Title: LSM14A, Protein LSM14 homolog A in Bos taurus

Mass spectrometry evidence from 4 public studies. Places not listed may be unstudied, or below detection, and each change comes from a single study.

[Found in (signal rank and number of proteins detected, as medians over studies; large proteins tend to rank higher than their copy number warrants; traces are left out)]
  myoblasts	rank 1200 of 4800 (1 study)
  anterior pituitary	rank 1400 of 3800 (1 study)
  MDBK cells	rank 1300 of 3100 (1 study)
  MDBK cells (Bos taurus with Caprine alphaherpesvirus 1)	rank 1300 of 3100 (1 study)
  testis	rank 1900 of 4400 (1 study)